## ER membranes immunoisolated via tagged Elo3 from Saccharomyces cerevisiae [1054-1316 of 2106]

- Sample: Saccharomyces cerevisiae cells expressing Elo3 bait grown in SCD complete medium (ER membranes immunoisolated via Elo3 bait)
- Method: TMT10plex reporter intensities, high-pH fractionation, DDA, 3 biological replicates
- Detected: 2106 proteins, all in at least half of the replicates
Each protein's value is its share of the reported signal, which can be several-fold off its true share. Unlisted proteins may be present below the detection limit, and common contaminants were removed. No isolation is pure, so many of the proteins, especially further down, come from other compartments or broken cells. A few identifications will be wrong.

gene,protein id,name,amount (%)
SRP68,P38687,Signal recognition particle subunit SRP68,0.017
SAM50,P53969,Sorting assembly machinery 50 kDa subunit,0.017
AAT1,Q01802,"Aspartate aminotransferase, mitochondrial",0.017
ETT1,Q08421,Enhancer of translation termination 1,0.017
NAM7,P30771,ATP-dependent helicase NAM7,0.017
MCM3,P24279,DNA replication licensing factor MCM3,0.017
SSA4,P22202,Heat shock protein SSA4,0.017
HEM14,P40012,Protoporphyrinogen oxidase,0.017
MIC10,Q96VH5,MICOS complex subunit MIC10,0.017
NMD5,P46970,Nonsense-mediated mRNA decay protein 5,0.017
TMA23,Q03525,Protein TMA23,0.017
SPN1,Q06505,Transcription factor SPN1,0.017
ARO10,Q06408,Transaminated amino acid decarboxylase,0.017
PRE6,P40303,Proteasome subunit alpha type-4,0.017
IPT1,P38954,Inositolphosphotransferase 1,0.017
HFL1,P36142,Vacuole membrane protein HFL1,0.017
TUB2,P02557,Tubulin beta chain,0.017
MSL5,Q12186,Branchpoint-bridging protein,0.017
CBP3,P21560,"Protein CBP3, mitochondrial",0.017
DCP2,P53550,m7GpppN-mRNA hydrolase,0.017
BOI2,P39969,BEM1-interacting protein 2,0.017
ZRT3,P34240,Zinc-regulated transporter 3,0.017
TAF12,Q03761,SAGA complex/transcription factor TFIID complex subunit TAF12,0.017
YNL320W,P42840,Uncharacterized membrane protein YNL320W,0.017
UIP3,P39547,ULP1-interacting protein 3,0.017
CYK3,Q07533,Cytokinesis protein 3,0.017
RFC2,P40348,Replication factor C subunit 2,0.017
LAS17,Q12446,Proline-rich protein LAS17,0.017
NAB6,Q03735,RNA-binding protein NAB6,0.017
PAD1,P33751,"Flavin prenyltransferase PAD1, mitochondrial",0.017
HXT2,P23585,High-affinity glucose transporter HXT2,0.017
FOL1,P53848,Folic acid synthesis protein FOL1,0.017
CEX1,Q12453,Cytoplasmic export protein 1,0.017
AKL1,P38080,Serine/threonine-protein kinase AKL1,0.017
RSA3,Q05942,Ribosome assembly protein 3,0.016
NUP57,P48837,Nucleoporin NUP57,0.016
TCD2,P36101,tRNA threonylcarbamoyladenosine dehydratase 2,0.016
YNL095C,P53932,Uncharacterized transporter YNL095C,0.016
PRR1,P28708,Serine/threonine-protein kinase PRR1,0.016
MPM1,P40364,Mitochondrial peculiar membrane protein 1,0.016
ECM7,Q06200,Protein ECM7,0.016
MEH1,Q02205,Protein MEH1,0.016
BEM1,P29366,Bud emergence protein 1,0.016
MCK1,P21965,Protein kinase MCK1,0.016
IML2,P47031,Inclusion body clearance protein IML2,0.016
QCR7,P00128,"Cytochrome b-c1 complex subunit 7, mitochondrial",0.016
RKR1,Q04781,E3 ubiquitin-protein ligase listerin,0.016
FUN30,P31380,ATP-dependent helicase FUN30,0.016
PUP1,P25043,Proteasome subunit beta type-2,0.016
ITC1,P53125,Imitation switch two complex protein 1,0.016
PNO1,Q99216,Pre-rRNA-processing protein PNO1,0.016
GFA1,P14742,Glutamine--fructose-6-phosphate aminotransferase [isomerizing],0.016
TOF1,P53840,Topoisomerase 1-associated factor 1,0.016
STE2,D6VTK4,Pheromone alpha factor receptor,0.016
APL4,Q12028,AP-1 complex subunit gamma-1,0.016
GEA1,P47102,ARF guanine-nucleotide exchange factor 1,0.016
RSC58,Q07979,Chromatin structure-remodeling complex protein RSC58,0.016
NUP116,Q02630,Nucleoporin NUP116/NSP116,0.016
CLA4,P48562,Serine/threonine-protein kinase CLA4,0.016
BUL2,Q03758,Ubiquitin ligase-binding protein BUL2,0.016
YBR255C-A,Q3E776,Uncharacterized protein YBR255C-A,0.016
MRPL23,Q12487,Large ribosomal subunit protein uL13m,0.016
PUF4,P25339,Pumilio homology domain family member 4,0.016
PEP12,P32854,Syntaxin PEP12,0.016
RML2,P32611,Large ribosomal subunit protein uL2m,0.016
MHP1,P43638,MAP-homologous protein 1,0.016
AFG2,P32794,ATPase family gene 2 protein,0.016
RPA49,Q01080,DNA-directed RNA polymerase I subunit RPA49,0.016
YOR131C,Q12486,Uncharacterized hydrolase YOR131C,0.016
COX4,P04037,"Cytochrome c oxidase subunit 4, mitochondrial",0.016
YPK3,P38070,Serine/threonine-protein kinase YPK3,0.016
PRE9,P23638,Proteasome subunit alpha type-3,0.016
HSP42,Q12329,Heat shock protein 42,0.016
YET2,Q04210,Endoplasmic reticulum transmembrane protein 2,0.015
SIN3,P22579,Transcriptional regulatory protein SIN3,0.015
SEA4,P38164,SEH-associated protein 4,0.015
RCK2,P38623,Serine/threonine-protein kinase RCK2,0.015
VID30,P53076,GID complex subunit 1,0.015
PNT1,P38969,"Pentamidine resistance factor, mitochondrial",0.015
CDC10,P25342,Cell division control protein 10,0.015
SGV1,P23293,Serine/threonine-protein kinase BUR1,0.015
MCA1,Q08601,Metacaspase-1,0.015
NSG1,P38837,Protein NSG1,0.015
RRP8,P38961,25S rRNA (adenine(645)-N(1))-methyltransferase,0.015
YPQ1,Q12010,Vacuolar lysine transporter YPQ1,0.015
ISW2,Q08773,ISWI chromatin-remodeling complex ATPase ISW2,0.015
UFE1,P41834,Syntaxin UFE1,0.015
VPS4,P52917,Vacuolar protein sorting-associated protein 4,0.015
NOP8,Q08287,60S ribosome subunit biogenesis protein NOP8,0.015
LDH1,P38139,Lipid droplet hydrolase 1,0.015
EDC3,P39998,Enhancer of mRNA-decapping protein 3,0.015
CYT1,P07143,"Cytochrome c1, heme protein, mitochondrial",0.015
RAX2,Q12465,Bud site selection protein RAX2,0.015
MDR1,P53258,GTPase-activating protein GYP2,0.015
TAF1,P46677,Transcription initiation factor TFIID subunit 1,0.015
MPT5,P39016,Suppressor protein MPT5,0.015
BRR2,P32639,Pre-mRNA-splicing helicase BRR2,0.015
DYN1,P36022,"Dynein heavy chain, cytoplasmic",0.015
UTP6,Q02354,U3 small nucleolar RNA-associated protein 6,0.015
DFG5,Q05031,"Mannan endo-1,6-alpha-mannosidase DFG5",0.015
TDA1,Q03533,Serine/threonine-protein kinase TDA1,0.015
UTP15,Q04305,U3 small nucleolar RNA-associated protein 15,0.015
HEM25,Q07534,Mitochondrial glycine transporter,0.015
POP1,P41812,Ribonucleases P/MRP protein subunit POP1,0.015
MCH1,Q07376,Probable transporter MCH1,0.015
TAT2,P38967,Tryptophan permease,0.015
SEC6,P32844,Exocyst complex component SEC6,0.015
DCP1,Q12517,mRNA-decapping enzyme subunit 1,0.014
YNR048W,P53740,Phospholipid-transporting ATPase accessory subunit CRF1,0.014
VPS53,P47061,Vacuolar protein sorting-associated protein 53,0.014
YMR090W,Q04304,UPF0659 protein YMR090W,0.014
SCH9,P11792,Serine/threonine-protein kinase SCH9,0.014
PDS5,Q04264,Sister chromatid cohesion protein PDS5,0.014
SHY1,P53266,Cytochrome oxidase assembly protein SHY1,0.014
RXT3,Q07458,Transcriptional regulatory protein RXT3,0.014
ARP2,P32381,Actin-related protein 2,0.014
TMA64,Q04600,Translation machinery-associated protein 64,0.014
FEX1,Q08913,Fluoride export protein 1,0.014
BLM10,P43583,Proteasome activator BLM10,0.014
CAB3,P36076,Coenzyme A biosynthesis protein 3,0.014
PHO85,P17157,Cyclin-dependent protein kinase PHO85,0.014
STE12,P13574,Protein STE12,0.014
SOK1,P40317,Protein SOK1,0.014
TPN1,P53099,Vitamin B6 transporter TPN1,0.014
BRF1,P29056,Transcription factor IIIB 70 kDa subunit,0.014
SEC10,Q06245,Exocyst complex component SEC10,0.014
UGO1,Q03327,Mitochondrial fusion and transport protein UGO1,0.014
ATG8,P38182,Autophagy-related protein 8,0.014
FPK1,P53739,Flippase kinase 1,0.014
SAM35,P14693,Sorting assembly machinery 35 kDa subunit,0.014
TPO1,Q07824,Polyamine transporter 1,0.014
IML1,P47170,Vacuolar membrane-associated protein IML1,0.014
TIF4632,P39936,Eukaryotic initiation factor 4F subunit p130,0.014
SIN4,P32259,Mediator of RNA polymerase II transcription subunit 16,0.014
HEM1,P09950,"5-aminolevulinate synthase, mitochondrial",0.014
RAD3,P06839,General transcription and DNA repair factor IIH helicase subunit XPD/RAD3,0.014
SFB3,P38810,SED5-binding protein 3,0.014
VPS35,P34110,Vacuolar protein sorting-associated protein 35,0.014
PSK2,Q08217,Serine/threonine-protein kinase PSK2,0.014
HEM15,P16622,"Ferrochelatase, mitochondrial",0.014
SWA2,Q06677,Auxilin-like clathrin uncoating factor SWA2,0.014
SNF5,P18480,SWI/SNF chromatin-remodeling complex subunit SNF5,0.014
TIF34,P40217,Eukaryotic translation initiation factor 3 subunit I,0.014
BSC6,Q08280,Bypass of stop codon protein 6,0.014
SLA1,P32790,Actin cytoskeleton-regulatory complex protein SLA1,0.014
PTC5,Q12511,"[Pyruvate dehydrogenase [acetyl-transferring]]-phosphatase 1, mitochondrial",0.014
MCM2,P29469,DNA replication licensing factor MCM2,0.014
CSE1,P33307,Importin alpha re-exporter,0.014
DBP8,P38719,ATP-dependent RNA helicase DBP8,0.014
RBG1,P39729,Ribosome-interacting GTPase 1,0.014
GYP8,P43570,GTPase-activating protein GYP8,0.014
TPO5,P36029,Polyamine transporter TPO5,0.014
ATG9,Q12142,Autophagy-related protein 9,0.014
GCN3,P14741,Translation initiation factor eIF2B subunit alpha,0.014
NUP120,P35729,Nucleoporin NUP120,0.013
"DUR1,2",P32528,Urea amidolyase,0.013
APM3,P38153,AP-3 complex subunit mu,0.013
TFC3,P34111,Transcription factor tau 138 kDa subunit,0.013
SWR1,Q05471,Helicase SWR1,0.013
SLY1,P22213,Protein SLY1,0.013
ABF1,P14164,ARS-binding factor 1,0.013
MAS2,P11914,Mitochondrial-processing peptidase subunit alpha,0.013
KTD1,P39548,Protein-toxin resistance protein KTD1,0.013
UTP21,Q06078,U3 small nucleolar RNA-associated protein 21,0.013
PXL1,P36166,Paxillin-like protein 1,0.013
FBP26,P32604,"Fructose-2,6-bisphosphatase",0.013
SEC1,P30619,Protein transport protein SEC1,0.013
MAD2,P40958,Mitotic spindle checkpoint component MAD2,0.013
PRP8,P33334,Pre-mRNA-splicing factor 8,0.013
HYR1,P40581,Glutathione peroxidase-like peroxiredoxin HYR1,0.013
GDB1,Q06625,Glycogen debranching enzyme,0.013
MSB1,P21339,Morphogenesis-related protein MSB1,0.013
YAP1801,P38856,Clathrin coat assembly protein AP180A,0.013
YBP1,P38315,YAP1-binding protein 1,0.013
SCW10,Q04951,Probable family 17 glucosidase SCW10,0.013
RKM4,Q12504,Ribosomal lysine N-methyltransferase 4,0.013
SVL3,Q03088,Styryl dye vacuolar localization protein 3,0.013
PLP2,Q12017,Phosducin-like protein 2,0.013
OMS1,Q06668,"Methyltransferase OMS1, mitochondrial",0.013
TRX1,P22217,Thioredoxin-1,0.013
ADH3,P07246,"Alcohol dehydrogenase 3, mitochondrial",0.013
YOR097C,Q12274,Uncharacterized protein YOR097C,0.013
MED1,Q12321,Mediator of RNA polymerase II transcription subunit 1,0.013
SLH1,P53327,RQC trigger complex helicase SLH1,0.013
APM1,Q00776,AP-1 complex subunit mu-1-I,0.013
HSM3,P38348,DNA mismatch repair protein HSM3,0.013
SKG6,P32900,Protein SKG6,0.013
DCS2,Q12123,Inactive diphosphatase DCS2,0.013
SEC9,P40357,Protein transport protein SEC9,0.013
POF1,P25576,Nicotinamide mononucleotide adenylyltransferase,0.013
LYS21,Q12122,"Homocitrate synthase, mitochondrial",0.013
DOA1,P36037,Protein DOA1,0.013
LEC1,Q06839,PX domain-containing protein LEC1,0.013
IRC5,P43610,Uncharacterized ATP-dependent helicase IRC5,0.013
HXT5,P38695,Probable glucose transporter HXT5,0.013
PWP2,P25635,Periodic tryptophan protein 2,0.013
LAA1,P39526,AP-1 accessory protein LAA1,0.013
ULP1,Q02724,Ubiquitin-like-specific protease 1,0.013
SKG3,Q06315,Protein SKG3,0.013
RGA2,Q06407,Rho-type GTPase-activating protein 2,0.013
GAA1,P39012,GPI transamidase component GAA1,0.013
PEP4,P07267,Saccharopepsin,0.013
UBX7,P38349,UBX domain-containing protein 7,0.013
PRM15,Q03262,Phosphoribomutase,0.012
BIK1,P11709,Nuclear fusion protein BIK1,0.012
KIP3,P53086,Kinesin-like protein KIP3,0.012
RNT1,Q02555,Ribonuclease 3,0.012
UIP4,Q08926,ULP1-interacting protein 4,0.012
FMP41,P53889,"Oxaloacetate tautomerase FMP41, mitochondrial",0.012
UBX5,Q06682,UBX domain-containing protein 5,0.012
YCK1,P23291,Casein kinase I homolog 1,0.012
ATG11,Q12527,Autophagy-related protein 11,0.012
UFD1,P53044,Ubiquitin fusion degradation protein 1,0.012
TOR2,P32600,Serine/threonine-protein kinase TOR2,0.012
RGC1,Q06108,Regulator of the glycerol channel 1,0.012
PIK1,P39104,Phosphatidylinositol 4-kinase PIK1,0.012
MNT2,P53059,"Alpha-1,3-mannosyltransferase MNT2",0.012
ATG20,Q07528,Autophagy-related protein 20,0.012
PTK2,P47116,Serine/threonine-protein kinase PTK2/STK2,0.012
SMY1,P32364,Kinesin-related protein SMY1,0.012
YPR089W,O13585,Dilute domain-containing protein YPR089W,0.012
HOB2,Q06116,Protein YPR117W,0.012
STB2,P46679,Protein STB2,0.012
DCK1,Q06409,DOCK-like protein 1,0.012
CHO1,P08456,CDP-diacylglycerol--serine O-phosphatidyltransferase,0.012
STU1,P38198,Protein STU1,0.012
PDR1,P12383,Transcription factor PDR1,0.012
KRE28,Q04431,Outer kinetochore KNL1 complex subunit KRE28,0.012
HTZ1,Q12692,Histone H2A.Z,0.012
YOL107W,Q12239,Transmembrane protein 115 homolog,0.012
PCL6,P40038,PHO85 cyclin-6,0.012
GCD1,P09032,Translation initiation factor eIF2B subunit gamma,0.012
PAM18,Q07914,Mitochondrial import inner membrane translocase subunit TIM14,0.012
CDC24,P11433,Cell division control protein 24,0.012
ACK1,Q07622,Activator of C kinase protein 1,0.012
TPS3,P38426,Trehalose synthase complex regulatory subunit TPS3,0.012
MSC2,Q03455,Probable zinc transporter MSC2,0.012
ARC35,P53731,Actin-related protein 2/3 complex subunit 2,0.012
PMA2,P19657,Plasma membrane ATPase 2,0.012
CDC9,P04819,DNA ligase 1,0.012
GAR1,P28007,H/ACA ribonucleoprotein complex subunit GAR1,0.012
KCS1,Q12494,Inositol hexakisphosphate kinase 1,0.012
MAP2,P38174,Methionine aminopeptidase 2,0.012
VPS8,P39702,Vacuolar protein sorting-associated protein 8,0.012
RFS1,P38234,Protein RFS1,0.012
PDR17,P53844,Phosphatidylinositol transfer protein PDR17,0.012
SLF1,Q12034,Protein SLF1,0.012
CHS5,Q12114,Chitin biosynthesis protein CHS5,0.012
HSL1,P34244,Probable serine/threonine-protein kinase HSL1,0.011
YPK1,P12688,Serine/threonine-protein kinase YPK1,0.011
RPT4,P53549,26S proteasome subunit RPT4,0.011
DEG1,P31115,tRNA pseudouridine(38/39) synthase,0.011
SPO14,P36126,Phospholipase D1,0.011
SUM1,P46676,Suppressor of mar1-1 protein,0.011
IPI1,P38803,Pre-rRNA-processing protein IPI1,0.011
YPP1,P46951,Cargo-transport protein YPP1,0.011
AIM21,P40563,Altered inheritance of mitochondria protein 21,0.011
DCS1,Q06151,m7GpppX diphosphatase,0.011
DUF1,Q99247,DUB-associated factor 1,0.011
RPO41,P13433,"DNA-directed RNA polymerase, mitochondrial",0.011
REE1,P40893,Regulation of enolase protein 1,0.011
RET2,P43621,Coatomer subunit delta,0.011
SPE2,P21182,S-adenosylmethionine decarboxylase proenzyme,0.011